CFAP46 – Cilia- and flagella-associated protein 46 in Chlamydomonas reinhardtii

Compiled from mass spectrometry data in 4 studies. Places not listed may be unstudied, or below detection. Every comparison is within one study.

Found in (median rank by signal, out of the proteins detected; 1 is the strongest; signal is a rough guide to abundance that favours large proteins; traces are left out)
• cultured cells: no. 4300 of 8300 (2 studies, 2500 to 6200)

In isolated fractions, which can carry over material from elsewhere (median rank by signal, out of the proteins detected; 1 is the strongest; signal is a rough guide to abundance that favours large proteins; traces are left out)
• cultured cells, cilia: no. 99 of 820 (1 study)
• cilia: no. 260 of 1100 (1 study)